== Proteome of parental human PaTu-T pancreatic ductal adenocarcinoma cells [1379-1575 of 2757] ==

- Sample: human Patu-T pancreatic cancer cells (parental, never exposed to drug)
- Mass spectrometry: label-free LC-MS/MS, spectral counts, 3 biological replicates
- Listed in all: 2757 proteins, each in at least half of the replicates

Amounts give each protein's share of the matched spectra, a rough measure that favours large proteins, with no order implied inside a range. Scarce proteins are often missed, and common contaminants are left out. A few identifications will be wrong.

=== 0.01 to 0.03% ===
{"Gene": "ABCD3", "Name": "ATP-binding cassette sub-family D member 3"}
{"Gene": "ACOT2/ACOT1", "Name": "Acyl-coenzyme A thioesterase 2, mitochondrial"}
{"Gene": "ACTC1/ACTA1", "Name": "Actin, alpha cardiac muscle 1"}
{"Gene": "ACY1", "Name": "Aminoacylase-1"}
{"Gene": "ADI1", "Name": "Acireductone dioxygenase"}
{"Gene": "AKR7A2", "Name": "Aflatoxin B1 aldehyde reductase member 2"}
{"Gene": "ANLN", "Name": "Anillin"}
{"Gene": "AP3B1", "Name": "AP-3 complex subunit beta-1"}
{"Gene": "APPL1", "Name": "DCC-interacting protein 13-alpha"}
{"Gene": "ARF4", "Name": "ADP-ribosylation factor 4"}
{"Gene": "ARFGEF1", "Name": "Brefeldin A-inhibited guanine nucleotide-exchange protein 1"}
{"Gene": "ARPC3", "Name": "Actin-related protein 2/3 complex subunit 3"}
{"Gene": "ARPC4", "Name": "Actin-related protein 2/3 complex subunit 4"}
{"Gene": "ASH2L", "Name": "Set1/Ash2 histone methyltransferase complex subunit ASH2"}
{"Gene": "ATG3", "Name": "Ubiquitin-like-conjugating enzyme ATG3"}
{"Gene": "ATP2B1", "Name": "Plasma membrane calcium-transporting ATPase 1"}
{"Gene": "BABAM1", "Name": "BRISC and BRCA1-A complex member 1"}
{"Gene": "BAG3", "Name": "BAG family molecular chaperone regulator 3"}
{"Gene": "BCAP31", "Name": "B-cell receptor-associated protein 31"}
{"Gene": "BCAS2", "Name": "Pre-mRNA-splicing factor SPF27"}
{"Gene": "BLVRB", "Name": "Flavin reductase (NADPH)"}
{"Gene": "BMS1", "Name": "Ribosome biogenesis protein BMS1 homolog"}
{"Gene": "BRD2", "Name": "Bromodomain-containing protein 2"}
{"Gene": "BUD31", "Name": "Protein BUD31 homolog"}
{"Gene": "BZW2", "Name": "eIF5-mimic protein 1"}
{"Gene": "CAVIN1", "Name": "Caveolae-associated protein 1"}
{"Gene": "CCNB1", "Name": "G2/mitotic-specific cyclin-B1"}
{"Gene": "CDC73", "Name": "Parafibromin"}
{"Gene": "CHMP5", "Name": "Charged multivesicular body protein 5"}
{"Gene": "CHTOP", "Name": "Chromatin target of PRMT1 protein"}
{"Gene": "CLPTM1", "Name": "Putative lipid scramblase CLPTM1"}
{"Gene": "COPS3", "Name": "COP9 signalosome complex subunit 3"}
{"Gene": "COPS5", "Name": "COP9 signalosome complex subunit 5"}
{"Gene": "CPSF1", "Name": "Cleavage and polyadenylation specificity factor subunit 1"}
{"Gene": "CPSF2", "Name": "Cleavage and polyadenylation specificity factor subunit 2"}
{"Gene": "CSTF1", "Name": "Cleavage stimulation factor subunit 1"}
{"Gene": "CYP51A1", "Name": "Lanosterol 14-alpha demethylase"}
{"Gene": "DAP3", "Name": "Small ribosomal subunit protein mS29"}
{"Gene": "DAZAP1", "Name": "DAZ-associated protein 1"}
{"Gene": "DCTN4", "Name": "Dynactin subunit 4"}
{"Gene": "DDRGK1", "Name": "DDRGK domain-containing protein 1"}
{"Gene": "DDX52", "Name": "Probable ATP-dependent RNA helicase DDX52"}
{"Gene": "DECR1", "Name": "2,4-dienoyl-CoA reductase [(3E)-enoyl-CoA-producing], mitochondrial"}
{"Gene": "DHRS7", "Name": "Dehydrogenase/reductase SDR family member 7"}
{"Gene": "DNAJB6", "Name": "DnaJ homolog subfamily B member 6"}
{"Gene": "DNAJC11", "Name": "DnaJ homolog subfamily C member 11"}
{"Gene": "DNAJC21", "Name": "DnaJ homolog subfamily C member 21"}
{"Gene": "DNTTIP2", "Name": "Deoxynucleotidyltransferase terminal-interacting protein 2"}
{"Gene": "DPM1", "Name": "Dolichol-phosphate mannosyltransferase subunit 1"}
{"Gene": "DSG2", "Name": "Desmoglein-2"}
{"Gene": "ECH1", "Name": "Delta(3,5)-Delta(2,4)-dienoyl-CoA isomerase, mitochondrial"}
{"Gene": "ECHDC1", "Name": "Ethylmalonyl-CoA decarboxylase"}
{"Gene": "EIF2B1", "Name": "Translation initiation factor eIF2B subunit alpha"}
{"Gene": "ERLIN1", "Name": "Erlin-1"}
{"Gene": "ERP44", "Name": "Endoplasmic reticulum resident protein 44"}
{"Gene": "ESF1", "Name": "ESF1 homolog"}
{"Gene": "ETFB", "Name": "Electron transfer flavoprotein subunit beta"}
{"Gene": "EXOC4", "Name": "Exocyst complex component 4"}
{"Gene": "FAM91A1", "Name": "Protein FAM91A1"}
{"Gene": "FASTKD2", "Name": "FAST kinase domain-containing protein 2, mitochondrial"}
{"Gene": "FBXL18", "Name": "F-box/LRR-repeat protein 18"}
{"Gene": "GATAD2B", "Name": "Transcriptional repressor p66-beta"}
{"Gene": "GLOD4", "Name": "Glyoxalase domain-containing protein 4"}
{"Gene": "GNL2", "Name": "Nucleolar GTP-binding protein 2"}
{"Gene": "GNPNAT1", "Name": "Glucosamine 6-phosphate N-acetyltransferase"}
{"Gene": "GOLGA2", "Name": "Golgin subfamily A member 2"}
{"Gene": "GOPC", "Name": "Golgi-associated PDZ and coiled-coil motif-containing protein"}
{"Gene": "GRPEL1", "Name": "GrpE protein homolog 1, mitochondrial"}
{"Gene": "GYG1", "Name": "Glycogenin-1"}
{"Gene": "H1-2", "Name": "Histone H1.2"}
{"Gene": "H2BC11/H2BC17/H2BC3/…", "Name": "Histone H2B type 1-J"}
{"Gene": "HACD3", "Name": "Very-long-chain (3R)-3-hydroxyacyl-CoA dehydratase 3"}
{"Gene": "HDAC1", "Name": "Histone deacetylase 1"}
{"Gene": "HLA-C", "Name": "HLA class I histocompatibility antigen, C alpha chain"}
{"Gene": "HMGB3", "Name": "High mobility group protein B3"}
{"Gene": "IFITM3", "Name": "Interferon-induced transmembrane protein 3"}
{"Gene": "IK", "Name": "Protein Red"}
{"Gene": "IMUP", "Name": "Immortalization up-regulated protein"}
{"Gene": "IPO8", "Name": "Importin-8"}
{"Gene": "ITGA2", "Name": "Integrin alpha-2"}
{"Gene": "IWS1", "Name": "Protein IWS1 homolog"}
{"Gene": "KIF15", "Name": "Kinesin-like protein KIF15"}
{"Gene": "KIFC1", "Name": "Kinesin-like protein KIFC1"}
{"Gene": "KPNA1", "Name": "Importin subunit alpha-5"}
{"Gene": "KPNA3", "Name": "Importin subunit alpha-4"}
{"Gene": "LAMP1", "Name": "Lysosome-associated membrane glycoprotein 1"}
{"Gene": "LBR", "Name": "Delta(14)-sterol reductase LBR"}
{"Gene": "LDLR", "Name": "Low-density lipoprotein receptor"}
{"Gene": "MAGED2", "Name": "Melanoma-associated antigen D2"}
{"Gene": "MAVS", "Name": "Mitochondrial antiviral-signaling protein"}
{"Gene": "MCMBP", "Name": "Mini-chromosome maintenance complex-binding protein"}
{"Gene": "ME1", "Name": "NADP-dependent malic enzyme"}
{"Gene": "MGST1", "Name": "Microsomal glutathione S-transferase 1"}
{"Gene": "MIA3", "Name": "Transport and Golgi organization protein 1 homolog"}
{"Gene": "MOB1B/MOB1A", "Name": "MOB kinase activator 1B"}
{"Gene": "MRE11", "Name": "Double-strand break repair protein MRE11"}
{"Gene": "MRPL4", "Name": "Large ribosomal subunit protein uL4m"}
{"Gene": "MRPS9", "Name": "Small ribosomal subunit protein uS9m"}
{"Gene": "NDUFA9", "Name": "NADH dehydrogenase [ubiquinone] 1 alpha subcomplex subunit 9, mitochondrial"}
{"Gene": "NDUFS2", "Name": "NADH dehydrogenase [ubiquinone] iron-sulfur protein 2, mitochondrial"}
{"Gene": "NHERF1", "Name": "Na(+)/H(+) exchange regulatory cofactor NHE-RF1"}
{"Gene": "NHP2", "Name": "H/ACA ribonucleoprotein complex subunit 2"}
{"Gene": "NOP14", "Name": "Nucleolar protein 14"}
{"Gene": "NPC2", "Name": "NPC intracellular cholesterol transporter 2"}
{"Gene": "NPLOC4", "Name": "Nuclear protein localization protein 4 homolog"}
{"Gene": "NUCB1", "Name": "Nucleobindin-1"}
{"Gene": "OSBP", "Name": "Oxysterol-binding protein 1"}
{"Gene": "P3H1", "Name": "Prolyl 3-hydroxylase 1"}
{"Gene": "PAF1", "Name": "RNA polymerase II-associated factor 1 homolog"}
{"Gene": "PAFAH1B2", "Name": "Platelet-activating factor acetylhydrolase IB subunit alpha2"}
{"Gene": "PCYT1A", "Name": "Choline-phosphate cytidylyltransferase A"}
{"Gene": "PDCL3", "Name": "Phosducin-like protein 3"}
{"Gene": "PDP1", "Name": "[Pyruvate dehydrogenase [acetyl-transferring]]-phosphatase 1, mitochondrial"}
{"Gene": "PELO", "Name": "Protein pelota homolog"}
{"Gene": "PELP1", "Name": "Proline-, glutamic acid- and leucine-rich protein 1"}
{"Gene": "PES1", "Name": "Pescadillo homolog"}
{"Gene": "PFDN2", "Name": "Prefoldin subunit 2"}
{"Gene": "PFDN4", "Name": "Prefoldin subunit 4"}
{"Gene": "PFKL", "Name": "ATP-dependent 6-phosphofructokinase, liver type"}
{"Gene": "PGAM5", "Name": "Serine/threonine-protein phosphatase PGAM5, mitochondrial"}
{"Gene": "PGLS", "Name": "6-phosphogluconolactonase"}
{"Gene": "PGP", "Name": "Glycerol-3-phosphate phosphatase"}
{"Gene": "PHIP", "Name": "PH-interacting protein"}
{"Gene": "PIK3C2A", "Name": "Phosphatidylinositol 4-phosphate 3-kinase C2 domain-containing subunit alpha"}
{"Gene": "PMPCB", "Name": "Mitochondrial-processing peptidase subunit beta"}
{"Gene": "PMVK", "Name": "Phosphomevalonate kinase"}
{"Gene": "PNN", "Name": "Pinin"}
{"Gene": "POGLUT3", "Name": "Protein O-glucosyltransferase 3"}
{"Gene": "POLDIP3", "Name": "Polymerase delta-interacting protein 3"}
{"Gene": "PPP1R14B", "Name": "Protein phosphatase 1 regulatory subunit 14B"}
{"Gene": "PPP2R1B", "Name": "Serine/threonine-protein phosphatase 2A 65 kDa regulatory subunit A beta isoform"}
{"Gene": "PPP4R2", "Name": "Serine/threonine-protein phosphatase 4 regulatory subunit 2"}
{"Gene": "PPP6R3", "Name": "Serine/threonine-protein phosphatase 6 regulatory subunit 3"}
{"Gene": "PREB", "Name": "Guanine nucleotide-exchange factor SEC12"}
{"Gene": "PRKCI", "Name": "Protein kinase C iota type"}
{"Gene": "PSMB7", "Name": "Proteasome subunit beta type-7"}
{"Gene": "PSMG1", "Name": "Proteasome assembly chaperone 1"}
{"Gene": "PTRH2", "Name": "Peptidyl-tRNA hydrolase 2, mitochondrial"}
{"Gene": "PWP2", "Name": "Periodic tryptophan protein 2 homolog"}
{"Gene": "QPRT", "Name": "Nicotinate-nucleotide pyrophosphorylase [carboxylating]"}
{"Gene": "QRICH1", "Name": "Transcriptional regulator QRICH1"}
{"Gene": "QTRT1", "Name": "Queuine tRNA-ribosyltransferase catalytic subunit 1"}
{"Gene": "RAB1A", "Name": "Ras-related protein Rab-1A"}
{"Gene": "RALY", "Name": "RNA-binding protein Raly"}
{"Gene": "RANBP1", "Name": "Ran-specific GTPase-activating protein"}
{"Gene": "RAP2B", "Name": "Ras-related protein Rap-2b"}
{"Gene": "RBM26", "Name": "RNA-binding protein 26"}
{"Gene": "RCOR1", "Name": "REST corepressor 1"}
{"Gene": "RER1", "Name": "Protein RER1"}
{"Gene": "RFC2", "Name": "Replication factor C subunit 2"}
{"Gene": "RFC4", "Name": "Replication factor C subunit 4"}
{"Gene": "RPL32", "Name": "Large ribosomal subunit protein eL32"}
{"Gene": "RPS16", "Name": "Small ribosomal subunit protein uS9"}
{"Gene": "RPS9", "Name": "Small ribosomal subunit protein uS4"}
{"Gene": "RRP9", "Name": "U3 small nucleolar RNA-interacting protein 2"}
{"Gene": "RSU1", "Name": "Ras suppressor protein 1"}
{"Gene": "SACM1L", "Name": "Phosphatidylinositol-3-phosphatase SAC1"}
{"Gene": "SAMHD1", "Name": "Deoxynucleoside triphosphate triphosphohydrolase SAMHD1"}
{"Gene": "SCAF4", "Name": "SR-related and CTD-associated factor 4"}
{"Gene": "SCRN2", "Name": "Secernin-2"}
{"Gene": "SEC31A", "Name": "Protein transport protein Sec31A"}
{"Gene": "SF3B6", "Name": "Splicing factor 3B subunit 6"}
{"Gene": "SFXN3", "Name": "Sideroflexin-3"}
{"Gene": "SH3BGRL", "Name": "Adapter SH3BGRL"}
{"Gene": "SLIRP", "Name": "SRA stem-loop-interacting RNA-binding protein, mitochondrial"}
{"Gene": "SMARCD2", "Name": "SWI/SNF-related matrix-associated actin-dependent regulator of chromatin subfamily D member 2"}
{"Gene": "SMN1", "Name": "Survival motor neuron protein"}
{"Gene": "SPAG5", "Name": "Sperm-associated antigen 5"}
{"Gene": "SRSF7", "Name": "Serine/arginine-rich splicing factor 7"}
{"Gene": "SSR1", "Name": "Translocon-associated protein subunit alpha"}
{"Gene": "STAM", "Name": "Signal transducing adapter molecule 1"}
{"Gene": "STK4", "Name": "Serine/threonine-protein kinase 4"}
{"Gene": "STRN", "Name": "Striatin"}
{"Gene": "SYAP1", "Name": "Synapse-associated protein 1"}
{"Gene": "SYMPK", "Name": "Symplekin"}
{"Gene": "TAX1BP3", "Name": "Tax1-binding protein 3"}
{"Gene": "TFAM", "Name": "Transcription factor A, mitochondrial"}
{"Gene": "TIA1", "Name": "Cytotoxic granule associated RNA binding protein TIA1"}
{"Gene": "TIMM13", "Name": "Mitochondrial import inner membrane translocase subunit Tim13"}
{"Gene": "TMED1", "Name": "Transmembrane emp24 domain-containing protein 1"}
{"Gene": "TMED2", "Name": "Transmembrane emp24 domain-containing protein 2"}
{"Gene": "TMSB10", "Name": "Thymosin beta-10"}
{"Gene": "TPX2", "Name": "Targeting protein for Xklp2"}
{"Gene": "TRMT1L", "Name": "tRNA (guanine(27)-N(2))-dimethyltransferase"}
{"Gene": "TUBB2B", "Name": "Tubulin beta-2B chain"}
{"Gene": "TXNDC12", "Name": "Thioredoxin domain-containing protein 12"}
{"Gene": "UBE2N", "Name": "Ubiquitin-conjugating enzyme E2 N"}
{"Gene": "UBFD1", "Name": "Ubiquitin domain-containing protein UBFD1"}
{"Gene": "UBQLN2", "Name": "Ubiquilin-2"}
{"Gene": "UCHL5", "Name": "Ubiquitin carboxyl-terminal hydrolase isozyme L5"}
{"Gene": "VCPIP1", "Name": "Deubiquitinating protein VCPIP1"}
{"Gene": "WAPL", "Name": "Wings apart-like protein homolog"}
{"Gene": "WASF2", "Name": "Actin-binding protein WASF2"}
{"Gene": "ZC3H11A", "Name": "Zinc finger CCCH domain-containing protein 11A"}
{"Gene": "ZC3H15", "Name": "Zinc finger CCCH domain-containing protein 15"}
{"Gene": "ZCCHC8", "Name": "Zinc finger CCHC domain-containing protein 8"}
{"Gene": "ZNF281", "Name": "Zinc finger protein 281"}